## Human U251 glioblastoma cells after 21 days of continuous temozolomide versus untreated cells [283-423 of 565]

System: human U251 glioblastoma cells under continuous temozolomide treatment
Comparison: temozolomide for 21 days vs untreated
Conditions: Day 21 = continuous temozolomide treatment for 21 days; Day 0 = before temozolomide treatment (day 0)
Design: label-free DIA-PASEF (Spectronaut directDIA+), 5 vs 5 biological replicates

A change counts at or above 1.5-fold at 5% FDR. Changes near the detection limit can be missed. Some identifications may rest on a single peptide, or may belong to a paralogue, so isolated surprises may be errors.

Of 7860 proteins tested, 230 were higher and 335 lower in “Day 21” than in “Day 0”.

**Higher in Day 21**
{"symbol": "SKA2", "protein": "Spindle and kinetochore-associated protein 2", "factor": "1.6x", "replicates_agreeing": "5/5"}
{"symbol": "MICAL2", "protein": "[F-actin]-monooxygenase MICAL2", "factor": "1.6x", "replicates_agreeing": "5/5"}
{"symbol": "MED10", "protein": "Mediator of RNA polymerase II transcription subunit 10", "factor": "1.6x", "replicates_agreeing": "5/5"}
{"symbol": "LEPROTL1", "protein": "Leptin receptor overlapping transcript-like 1", "factor": "1.6x", "replicates_agreeing": "5/5"}
{"symbol": "ASNSD1", "protein": "Asparagine synthetase domain-containing protein 1", "factor": "1.6x", "replicates_agreeing": "4/4"}
{"symbol": "MMADHC", "protein": "Cobalamin trafficking protein CblD", "factor": "1.6x", "replicates_agreeing": "5/5"}
{"symbol": "YRDC", "protein": "Threonylcarbamoyl-AMP synthase", "factor": "1.6x", "replicates_agreeing": "5/5"}
{"symbol": "GCSH", "protein": "Glycine cleavage system H protein, mitochondrial", "factor": "1.6x", "replicates_agreeing": "5/5"}
{"symbol": "DIAPH3", "protein": "Protein diaphanous homolog 3", "factor": "1.6x", "replicates_agreeing": "5/5"}
{"symbol": "UAP1", "protein": "UDP-N-acetylhexosamine pyrophosphorylase", "factor": "1.6x", "replicates_agreeing": "5/5"}
{"symbol": "TAX1BP1", "protein": "Tax1-binding protein 1", "factor": "1.6x", "replicates_agreeing": "5/5"}
{"symbol": "SPAG5", "protein": "Sperm-associated antigen 5", "factor": "1.6x", "replicates_agreeing": "5/5"}
{"symbol": "POLR3C", "protein": "DNA-directed RNA polymerase III subunit RPC3", "factor": "1.6x", "replicates_agreeing": "5/5"}
{"symbol": "GAS2L3", "protein": "GAS2-like protein 3", "factor": "1.6x", "replicates_agreeing": "5/5"}
{"symbol": "TK1", "protein": "Thymidine kinase, cytosolic", "factor": "1.6x", "replicates_agreeing": "5/5"}
{"symbol": "NOCT", "protein": "Nocturnin", "factor": "1.6x", "replicates_agreeing": "5/5"}
{"symbol": "STX3", "protein": "Syntaxin-3", "factor": "1.6x", "replicates_agreeing": "5/5"}
{"symbol": "ZNHIT3", "protein": "Zinc finger HIT domain-containing protein 3", "factor": "1.6x", "replicates_agreeing": "5/5"}
{"symbol": "ARHGAP29", "protein": "Rho GTPase-activating protein 29", "factor": "1.6x", "replicates_agreeing": "5/5"}
{"symbol": "OTUD5", "protein": "OTU domain-containing protein 5", "factor": "1.6x", "replicates_agreeing": "5/5"}
{"symbol": "UBE2B", "protein": "Ubiquitin-conjugating enzyme E2 B", "factor": "1.6x", "replicates_agreeing": "5/5"}
{"symbol": "UCK2", "protein": "Uridine-cytidine kinase 2", "factor": "1.6x", "replicates_agreeing": "5/5"}
{"symbol": "ESPL1", "protein": "Separin", "factor": "1.6x", "replicates_agreeing": "5/5"}
{"symbol": "RWDD1", "protein": "RWD domain-containing protein 1", "factor": "1.6x", "replicates_agreeing": "5/5"}
{"symbol": "SLC17A5", "protein": "Sialin", "factor": "1.6x", "replicates_agreeing": "5/5"}
{"symbol": "MAGEA2/MAGEA6", "protein": "Melanoma-associated antigen 2", "factor": "1.6x", "replicates_agreeing": "5/5"}
{"symbol": "CUSTOS", "protein": "Protein CUSTOS", "factor": "1.6x", "replicates_agreeing": "5/5"}
{"symbol": "CDCA3", "protein": "Cell division cycle-associated protein 3", "factor": "1.6x", "replicates_agreeing": "5/5"}
{"symbol": "P3H2", "protein": "Prolyl 3-hydroxylase 2", "factor": "1.6x", "replicates_agreeing": "5/5"}
{"symbol": "ANXA3", "protein": "Annexin A3", "factor": "1.6x", "replicates_agreeing": "5/5"}
{"symbol": "TAP2", "protein": "Antigen peptide transporter 2", "factor": "1.6x", "replicates_agreeing": "5/5"}
{"symbol": "ECD", "protein": "Protein ecdysoneless homolog", "factor": "1.6x", "replicates_agreeing": "5/5"}
{"symbol": "TTK", "protein": "Dual specificity protein kinase TTK", "factor": "1.6x", "replicates_agreeing": "5/5"}
{"symbol": "RAD51AP1", "protein": "RAD51-associated protein 1", "factor": "1.6x", "replicates_agreeing": "5/5"}
{"symbol": "ACVR1", "protein": "Activin receptor type-1", "factor": "1.6x", "replicates_agreeing": "5/5"}
{"symbol": "SQSTM1", "protein": "Sequestosome-1", "factor": "1.6x", "replicates_agreeing": "5/5"}
{"symbol": "GPAM", "protein": "Glycerol-3-phosphate acyltransferase 1, mitochondrial", "factor": "1.6x", "replicates_agreeing": "5/5"}
{"symbol": "SATB2", "protein": "DNA-binding protein SATB2", "factor": "1.6x", "replicates_agreeing": "5/5"}
{"symbol": "INCENP", "protein": "Inner centromere protein", "factor": "1.6x", "replicates_agreeing": "5/5"}
{"symbol": "PSMB10", "protein": "Proteasome subunit beta type-10", "factor": "1.6x", "replicates_agreeing": "4/5"}
{"symbol": "SLC12A9", "protein": "Solute carrier family 12 member 9", "factor": "1.6x", "replicates_agreeing": "5/5"}
{"symbol": "TENM2", "protein": "Teneurin-2", "factor": "1.6x", "replicates_agreeing": "5/5"}
{"symbol": "RIPOR2", "protein": "Rho family-interacting cell polarization regulator 2", "factor": "1.6x", "replicates_agreeing": "5/5"}
{"symbol": "SMIM26", "protein": "Small integral membrane protein 26", "factor": "1.6x", "replicates_agreeing": "5/5"}
{"symbol": "MTFR2", "protein": "Mitochondrial fission regulator 2", "factor": "1.6x", "replicates_agreeing": "5/5"}
{"symbol": "ACBD6", "protein": "Acyl-CoA-binding domain-containing protein 6", "factor": "1.6x", "replicates_agreeing": "5/5"}
{"symbol": "TMEM132A", "protein": "Transmembrane protein 132A", "factor": "1.6x", "replicates_agreeing": "5/5"}
{"symbol": "EPHA2", "protein": "Ephrin type-A receptor 2", "factor": "1.6x", "replicates_agreeing": "5/5"}
{"symbol": "ENC1", "protein": "Ectoderm-neural cortex protein 1", "factor": "1.6x", "replicates_agreeing": "5/5"}
{"symbol": "TOMM22", "protein": "Mitochondrial import receptor subunit TOM22 homolog", "factor": "1.6x", "replicates_agreeing": "5/5"}
{"symbol": "FMNL1", "protein": "Formin-like protein 1", "factor": "1.6x", "replicates_agreeing": "5/5"}
{"symbol": "DLGAP5", "protein": "Disks large-associated protein 5", "factor": "1.6x", "replicates_agreeing": "5/5"}
{"symbol": "SVIL", "protein": "Supervillin", "factor": "1.6x", "replicates_agreeing": "5/5"}
{"symbol": "KIF20B", "protein": "Kinesin-like protein KIF20B", "factor": "1.6x", "replicates_agreeing": "5/5"}
{"symbol": "PLK1", "protein": "Serine/threonine-protein kinase PLK1", "factor": "1.6x", "replicates_agreeing": "5/5"}
{"symbol": "LRRC59", "protein": "Leucine-rich repeat-containing protein 59", "factor": "1.6x", "replicates_agreeing": "5/5"}
{"symbol": "CHML", "protein": "Rab proteins geranylgeranyltransferase component A 2", "factor": "1.6x", "replicates_agreeing": "5/5"}
{"symbol": "RAD54B", "protein": "DNA repair and recombination protein RAD54B", "factor": "1.6x", "replicates_agreeing": "5/5"}
{"symbol": "RABIF", "protein": "Guanine nucleotide exchange factor MSS4", "factor": "1.6x", "replicates_agreeing": "5/5"}
{"symbol": "POMK", "protein": "Protein O-mannose kinase", "factor": "1.6x", "replicates_agreeing": "5/5"}
{"symbol": "OIP5", "protein": "Protein Mis18-beta", "factor": "1.6x", "replicates_agreeing": "5/5"}
{"symbol": "DCBLD2", "protein": "Discoidin, CUB and LCCL domain-containing protein 2", "factor": "1.5x", "replicates_agreeing": "5/5"}
{"symbol": "BIRC5", "protein": "Baculoviral IAP repeat-containing protein 5", "factor": "1.5x", "replicates_agreeing": "5/5"}
{"symbol": "GPR39", "protein": "G-protein coupled receptor 39", "factor": "1.5x", "replicates_agreeing": "5/5"}
{"symbol": "PDLIM7", "protein": "PDZ and LIM domain protein 7", "factor": "1.5x", "replicates_agreeing": "5/5"}
{"symbol": "CAST", "protein": "Calpastatin", "factor": "1.5x", "replicates_agreeing": "5/5"}
{"symbol": "SLCO4A1", "protein": "Solute carrier organic anion transporter family member 4A1", "factor": "1.5x", "replicates_agreeing": "5/5"}
{"symbol": "SPDL1", "protein": "Protein Spindly", "factor": "1.5x", "replicates_agreeing": "5/5"}
{"symbol": "RRP15", "protein": "RRP15-like protein", "factor": "1.5x", "replicates_agreeing": "5/5"}
{"symbol": "KIF11", "protein": "Kinesin-like protein KIF11", "factor": "1.5x", "replicates_agreeing": "5/5"}

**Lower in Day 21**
{"symbol": "NRBP2", "description": "Nuclear receptor-binding protein 2", "factor": "1.8x", "replicates_agreeing": "5/5"}
{"symbol": "LSS", "description": "Lanosterol synthase", "factor": "1.8x", "replicates_agreeing": "5/5"}
{"symbol": "COQ9", "description": "Ubiquinone biosynthesis protein COQ9, mitochondrial", "factor": "1.8x", "replicates_agreeing": "5/5"}
{"symbol": "CPQ", "description": "Carboxypeptidase Q", "factor": "1.8x", "replicates_agreeing": "5/5"}
{"symbol": "PLCD3", "description": "1-phosphatidylinositol 4,5-bisphosphate phosphodiesterase delta-3", "factor": "1.8x", "replicates_agreeing": "5/5"}
{"symbol": "SIPA1L2", "description": "Signal-induced proliferation-associated 1-like protein 2", "factor": "1.8x", "replicates_agreeing": "5/5"}
{"symbol": "ANGPTL2", "description": "Angiopoietin-related protein 2", "factor": "1.8x", "replicates_agreeing": "5/5"}
{"symbol": "MACROD1", "description": "ADP-ribose glycohydrolase MACROD1", "factor": "1.8x", "replicates_agreeing": "5/5"}
{"symbol": "UQCRQ", "description": "Cytochrome b-c1 complex subunit 8", "factor": "1.8x", "replicates_agreeing": "5/5"}
{"symbol": "PNMA2", "description": "Paraneoplastic antigen Ma2", "factor": "1.8x", "replicates_agreeing": "5/5"}
{"symbol": "NDUFS4", "description": "NADH dehydrogenase [ubiquinone] iron-sulfur protein 4, mitochondrial", "factor": "1.8x", "replicates_agreeing": "5/5"}
{"symbol": "SIRPA", "description": "Tyrosine-protein phosphatase non-receptor type substrate 1", "factor": "1.8x", "replicates_agreeing": "5/5"}
{"symbol": "DPP7", "description": "Dipeptidyl peptidase 2", "factor": "1.8x", "replicates_agreeing": "5/5"}
{"symbol": "CAT", "description": "Catalase", "factor": "1.8x", "replicates_agreeing": "5/5"}
{"symbol": "SGSH", "description": "N-sulphoglucosamine sulphohydrolase", "factor": "1.8x", "replicates_agreeing": "5/5"}
{"symbol": "GAB1", "description": "GRB2-associated-binding protein 1", "factor": "1.8x", "replicates_agreeing": "5/5"}
{"symbol": "GNG10", "description": "Guanine nucleotide-binding protein G(I)/G(S)/G(O) subunit gamma-10", "factor": "1.8x", "replicates_agreeing": "5/5"}
{"symbol": "GLT8D1", "description": "Glycosyltransferase 8 domain-containing protein 1", "factor": "1.8x", "replicates_agreeing": "5/5"}
{"symbol": "ADGRL3", "description": "Adhesion G protein-coupled receptor L3", "factor": "1.8x", "replicates_agreeing": "5/5"}
{"symbol": "FDFT1", "description": "Squalene synthase", "factor": "1.8x", "replicates_agreeing": "5/5"}
{"symbol": "HDAC10", "description": "Polyamine deacetylase HDAC10", "factor": "1.8x", "replicates_agreeing": "5/5"}
{"symbol": "PCK2", "description": "Phosphoenolpyruvate carboxykinase [GTP], mitochondrial", "factor": "1.8x", "replicates_agreeing": "5/5"}
{"symbol": "EPHA4", "description": "Ephrin type-A receptor 4", "factor": "1.8x", "replicates_agreeing": "5/5"}
{"symbol": "PIPOX", "description": "Peroxisomal sarcosine oxidase", "factor": "1.8x", "replicates_agreeing": "5/5"}
{"symbol": "H6PD", "description": "GDH/6PGL endoplasmic bifunctional protein", "factor": "1.8x", "replicates_agreeing": "5/5"}
{"symbol": "RPL36AL", "description": "Ribosomal protein eL42-like", "factor": "1.8x", "replicates_agreeing": "5/5"}
{"symbol": "COX6B1", "description": "Cytochrome c oxidase subunit 6B1", "factor": "1.7x", "replicates_agreeing": "5/5"}
{"symbol": "METTL26", "description": "Methyltransferase-like 26", "factor": "1.7x", "replicates_agreeing": "5/5"}
{"symbol": "DNMT3A", "description": "DNA (cytosine-5)-methyltransferase 3A", "factor": "1.7x", "replicates_agreeing": "5/5"}
{"symbol": "ATP9A", "description": "Probable phospholipid-transporting ATPase IIA", "factor": "1.7x", "replicates_agreeing": "5/5"}
{"symbol": "CDHR2", "description": "Cadherin-related family member 2", "factor": "1.7x", "replicates_agreeing": "5/5"}
{"symbol": "ARL6IP5", "description": "PRA1 family protein 3", "factor": "1.7x", "replicates_agreeing": "5/5"}
{"symbol": "LMCD1", "description": "LIM and cysteine-rich domains protein 1", "factor": "1.7x", "replicates_agreeing": "5/5"}
{"symbol": "UQCRFS1", "description": "Cytochrome b-c1 complex subunit Rieske, mitochondrial", "factor": "1.7x", "replicates_agreeing": "5/5"}
{"symbol": "PLCB1", "description": "1-phosphatidylinositol 4,5-bisphosphate phosphodiesterase beta-1", "factor": "1.7x", "replicates_agreeing": "5/5"}
{"symbol": "TRIM2", "description": "Tripartite motif-containing protein 2", "factor": "1.7x", "replicates_agreeing": "5/5"}
{"symbol": "TNIK", "description": "TRAF2 and NCK-interacting protein kinase", "factor": "1.7x", "replicates_agreeing": "5/5"}
{"symbol": "CDK10", "description": "Cyclin-dependent kinase 10", "factor": "1.7x", "replicates_agreeing": "5/5"}
{"symbol": "ST6GALNAC4", "description": "Alpha-N-acetyl-neuraminyl-2,3-beta-galactosyl-1,3-N-acetyl-galactosaminide alpha-2,6-sialyltransferase", "factor": "1.7x", "replicates_agreeing": "5/5"}
{"symbol": "SUSD2", "description": "Sushi domain-containing protein 2", "factor": "1.7x", "replicates_agreeing": "5/5"}
{"symbol": "SYT11", "description": "Synaptotagmin-11", "factor": "1.7x", "replicates_agreeing": "5/5"}
{"symbol": "ATF2", "description": "Cyclic AMP-dependent transcription factor ATF-2", "factor": "1.7x", "replicates_agreeing": "5/5"}
{"symbol": "LIPT1", "description": "Lipoyl amidotransferase LIPT1, mitochondrial", "factor": "1.7x", "replicates_agreeing": "5/5"}
{"symbol": "NDUFV3", "description": "NADH dehydrogenase [ubiquinone] flavoprotein 3, mitochondrial", "factor": "1.7x", "replicates_agreeing": "5/5"}
{"symbol": "MCC", "description": "Colorectal mutant cancer protein", "factor": "1.7x", "replicates_agreeing": "5/5"}
{"symbol": "LRFN1", "description": "Leucine-rich repeat and fibronectin type III domain-containing protein 1", "factor": "1.7x", "replicates_agreeing": "5/5"}
{"symbol": "WDSUB1", "description": "WD repeat, SAM and U-box domain-containing protein 1", "factor": "1.7x", "replicates_agreeing": "5/5"}
{"symbol": "NDUFB3", "description": "NADH dehydrogenase [ubiquinone] 1 beta subcomplex subunit 3", "factor": "1.7x", "replicates_agreeing": "5/5"}
{"symbol": "NQO1", "description": "NAD(P)H dehydrogenase [quinone] 1", "factor": "1.7x", "replicates_agreeing": "5/5"}
{"symbol": "GALNT17", "description": "Polypeptide N-acetylgalactosaminyltransferase 17", "factor": "1.7x", "replicates_agreeing": "5/5"}
{"symbol": "C6orf120", "description": "UPF0669 protein C6orf120", "factor": "1.7x", "replicates_agreeing": "5/5"}
{"symbol": "SLC44A1", "description": "Choline transporter-like protein 1", "factor": "1.7x", "replicates_agreeing": "5/5"}
{"symbol": "PPOX", "description": "Protoporphyrinogen oxidase", "factor": "1.7x", "replicates_agreeing": "5/5"}
{"symbol": "BTBD2", "description": "BTB/POZ domain-containing protein 2", "factor": "1.7x", "replicates_agreeing": "5/5"}
{"symbol": "NDUFS5", "description": "NADH dehydrogenase [ubiquinone] iron-sulfur protein 5", "factor": "1.7x", "replicates_agreeing": "5/5"}
{"symbol": "IDH1", "description": "Isocitrate dehydrogenase [NADP] cytoplasmic", "factor": "1.7x", "replicates_agreeing": "5/5"}
{"symbol": "ZNF462", "description": "Zinc finger protein 462", "factor": "1.7x", "replicates_agreeing": "5/5"}
{"symbol": "EPB41L1", "description": "Band 4.1-like protein 1", "factor": "1.7x", "replicates_agreeing": "5/5"}
{"symbol": "P4HTM", "description": "Transmembrane prolyl 4-hydroxylase", "factor": "1.7x", "replicates_agreeing": "5/5"}
{"symbol": "MT-ATP8", "description": "ATP synthase F(0) complex subunit 8", "factor": "1.7x", "replicates_agreeing": "5/5"}
{"symbol": "UQCRC2", "description": "Cytochrome b-c1 complex subunit 2, mitochondrial", "factor": "1.7x", "replicates_agreeing": "5/5"}
{"symbol": "DCAKD", "description": "Dephospho-CoA kinase domain-containing protein", "factor": "1.7x", "replicates_agreeing": "5/5"}
{"symbol": "ARHGEF6", "description": "Rho guanine nucleotide exchange factor 6", "factor": "1.7x", "replicates_agreeing": "5/5"}
{"symbol": "TTC38", "description": "Tetratricopeptide repeat protein 38", "factor": "1.7x", "replicates_agreeing": "5/5"}
{"symbol": "GRAMD1B", "description": "Protein Aster-B", "factor": "1.7x", "replicates_agreeing": "4/4"}
{"symbol": "LMO4", "description": "LIM domain transcription factor LMO4", "factor": "1.7x", "replicates_agreeing": "4/4"}
{"symbol": "FRMD6", "description": "FERM domain-containing protein 6", "factor": "1.7x", "replicates_agreeing": "5/5"}
{"symbol": "LZTS2", "description": "Leucine zipper putative tumor suppressor 2", "factor": "1.7x", "replicates_agreeing": "5/5"}
{"symbol": "FYTTD1", "description": "UAP56-interacting factor", "factor": "1.7x", "replicates_agreeing": "5/5"}
{"symbol": "R3HDM4", "description": "R3H domain-containing protein 4", "factor": "1.7x", "replicates_agreeing": "5/5"}
{"symbol": "PLCD1", "description": "1-phosphatidylinositol 4,5-bisphosphate phosphodiesterase delta-1", "factor": "1.7x", "replicates_agreeing": "4/4"}